== Saccharomyces cerevisiae PMD1 (Negative regulator of sporulation PMD1) ==

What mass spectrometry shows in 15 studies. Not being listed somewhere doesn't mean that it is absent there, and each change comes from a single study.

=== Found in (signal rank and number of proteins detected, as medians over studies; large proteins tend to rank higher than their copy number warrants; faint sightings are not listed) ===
cultured cells; #2400 of 4100 (8 studies, middle half 1700 to 2700)

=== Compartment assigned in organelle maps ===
cytosol; yeast cells

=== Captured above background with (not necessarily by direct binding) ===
anti-HA pull-downs from Saccharomyces cerevisiae cell lysates; HA-PUB1 mutant N pull-down vs background control pull-down: 2.5x (n=5)
streptavidin pull-downs from Saccharomyces cerevisiae cells; Tpk2-TurboID pull-down vs wild type without TurboID: quantified only in Tpk2-TurboID (n=2)

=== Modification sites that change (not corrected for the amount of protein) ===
S1069 phosphorylation (P32634): Saccharomyces cerevisiae wild-type cells grown in synthetic dextrose complete medium; nitrogen starvation vs exponential growth, wild type: 17x higher (n=6)
S1071 phosphorylation (P32634): Saccharomyces cerevisiae cells grown in synthetic dextrose complete medium; rapamycin for 1 h vs untreated, in npr1 deletion cells: 1.8x lower (n=3)
S1289 phosphorylation (P32634): Saccharomyces cerevisiae BY4741 cells; starvation vs exponential growth: 2.1x higher (n=2)
S1307 phosphorylation (P32634): Saccharomyces cerevisiae cells grown in SD medium; 8 days of starvation vs exponential growth, both untreated: 2.5x lower (n=3)
S1309 phosphorylation (P32634): Saccharomyces cerevisiae cells grown in SD medium; 8 days of starvation vs exponential growth, both untreated: 7.7x lower (n=3)
S1309 phosphorylation (P32634): Saccharomyces cerevisiae wild-type cells grown in synthetic dextrose complete medium; nitrogen starvation vs exponential growth, wild type: 1.6x higher (n=6)
S1312 phosphorylation (P32634): Saccharomyces cerevisiae wild-type cells grown in synthetic dextrose complete medium; nitrogen starvation vs exponential growth, wild type: 2x lower (n=6)
S1355 phosphorylation (P32634): Saccharomyces cerevisiae wild-type cells grown in synthetic dextrose complete medium; nitrogen starvation vs exponential growth, wild type: 2.6x higher (n=6)
S1356 phosphorylation (P32634): Saccharomyces cerevisiae cells grown in SD medium; 8 days of starvation vs exponential growth, both untreated: 1.8x lower (n=3)
S1356 phosphorylation (P32634): Saccharomyces cerevisiae BY4741 cells; starvation vs exponential growth: 1.5x lower (n=2)
S1501 phosphorylation (P32634): Saccharomyces cerevisiae wild-type cells grown in synthetic dextrose complete medium; nitrogen starvation vs exponential growth, wild type: 1.8x lower (n=6)
S1502 phosphorylation (P32634): Saccharomyces cerevisiae cells grown in synthetic dextrose complete medium; rapamycin for 1 h vs untreated, in npr1 deletion cells: 1.8x lower (n=3)
S1506 phosphorylation (P32634): Saccharomyces cerevisiae wild-type cells grown in synthetic dextrose complete medium; nitrogen starvation vs exponential growth, wild type: 3x lower (n=6)
S1612 phosphorylation (P32634): Saccharomyces cerevisiae BY4741 cells; starvation vs exponential growth: 4x lower (n=2)
S1640 phosphorylation (P32634): Saccharomyces cerevisiae wild-type cells grown in synthetic dextrose complete medium; nitrogen starvation vs exponential growth, wild type: 2.4x higher (n=6)
S1641 phosphorylation (P32634): Saccharomyces cerevisiae cells grown in SD medium; heat shock vs exponential growth, both untreated: 2.9x lower (n=3)
S1641 phosphorylation (P32634): Saccharomyces cerevisiae wild-type cells grown in synthetic dextrose complete medium; nitrogen starvation vs exponential growth, wild type: 1.7x lower (n=6)
S1642 phosphorylation (P32634): Saccharomyces cerevisiae cells grown in SD medium; heat shock vs exponential growth, both untreated: 2.6x lower (n=3)
S1642 phosphorylation (P32634): Saccharomyces cerevisiae wild-type cells grown in synthetic dextrose complete medium; nitrogen starvation vs exponential growth, wild type: 2.5x lower (n=6)
S1645 phosphorylation (P32634): Saccharomyces cerevisiae wild-type cells grown in synthetic dextrose complete medium; nitrogen starvation vs exponential growth, wild type: 4.3x lower (n=6)
S1660 phosphorylation (P32634): Saccharomyces cerevisiae cells grown in synthetic dextrose complete medium; rapamycin for 1 h vs untreated, in npr1 deletion cells: 2.8x higher (n=3)
S1664 phosphorylation (P32634): Saccharomyces cerevisiae BY4741 cells; starvation vs exponential growth: 1.6x lower (n=2)
S302 phosphorylation (P32634): Saccharomyces cerevisiae BY4741 cells; starvation vs exponential growth: 5.9x higher (n=2)
S658 phosphorylation (P32634): Saccharomyces cerevisiae wild-type cells grown in synthetic dextrose complete medium; nitrogen starvation vs exponential growth, wild type: 1.6x lower (n=6)
S722 phosphorylation (P32634): Saccharomyces cerevisiae cells grown in synthetic dextrose complete medium; rapamycin for 1 h vs untreated, in npr1 deletion cells: 2.1x higher (n=3)
S724 phosphorylation (P32634): Saccharomyces cerevisiae wild-type cells grown in synthetic dextrose complete medium; nitrogen starvation vs exponential growth, wild type: 1.6x lower (n=6)
S785 phosphorylation (P32634): Saccharomyces cerevisiae wild-type cells grown in synthetic dextrose complete medium; nitrogen starvation vs exponential growth, wild type: 1.7x higher (n=6)
S785 phosphorylation (P32634): Saccharomyces cerevisiae BY4741 cells; starvation vs exponential growth: 1.8x higher (n=2)
S817 phosphorylation (P32634): Saccharomyces cerevisiae cells grown in SD medium; heat shock vs exponential growth, both untreated: 3.6x lower (n=3)
S817 phosphorylation (P32634): Saccharomyces cerevisiae wild-type cells grown in synthetic dextrose complete medium; nitrogen starvation vs exponential growth, wild type: 1.6x higher (n=6)
S849 phosphorylation (P32634): Saccharomyces cerevisiae wild-type cells grown in synthetic dextrose complete medium; nitrogen starvation vs exponential growth, wild type: 1.7x lower (n=6)
S850 phosphorylation (P32634): Saccharomyces cerevisiae wild-type cells grown in synthetic dextrose complete medium; nitrogen starvation vs exponential growth, wild type: 2.2x lower (n=6)
S881 phosphorylation (P32634): Saccharomyces cerevisiae cells grown in synthetic dextrose complete medium; rapamycin for 1 h vs untreated, in npr1 deletion cells: 1.7x lower (n=3)
S966 phosphorylation (P32634): Saccharomyces cerevisiae cells grown in SD medium; 8 days of starvation vs exponential growth, both untreated: quantified only in day 8 untreated (n=3)
S989 phosphorylation (P32634): Saccharomyces cerevisiae cells grown in SD medium; 8 days of starvation vs exponential growth, both untreated: 1.8x lower (n=3)
S989 phosphorylation (P32634): Saccharomyces cerevisiae wild-type cells grown in synthetic dextrose complete medium; nitrogen starvation vs exponential growth, wild type: 2x higher (n=6)
S992 phosphorylation (P32634): Saccharomyces cerevisiae cells grown in SD medium; 8 days of starvation vs exponential growth, both untreated: 2.3x lower (n=3)
T1503 phosphorylation (P32634): Saccharomyces cerevisiae wild-type cells grown in synthetic dextrose complete medium; nitrogen starvation vs exponential growth, wild type: 2x lower (n=6)
T1624 phosphorylation (P32634): Saccharomyces cerevisiae wild-type cells grown in synthetic dextrose complete medium; nitrogen starvation vs exponential growth, wild type: 3.3x lower (n=6)
T298 phosphorylation (P32634): Saccharomyces cerevisiae BY4741 cells; starvation vs exponential growth: 17x higher (n=2)
T726 phosphorylation (P32634): Saccharomyces cerevisiae cells grown in synthetic dextrose complete medium; rapamycin for 1 h vs untreated, in npr1 deletion cells: 2.2x higher (n=3)
T732 phosphorylation (P32634): Saccharomyces cerevisiae wild-type cells grown in synthetic dextrose complete medium; nitrogen starvation vs exponential growth, wild type: 1.8x lower (n=6)
T809 phosphorylation (P32634): Saccharomyces cerevisiae wild-type cells grown in synthetic dextrose complete medium; nitrogen starvation vs exponential growth, wild type: 2.4x lower (n=6)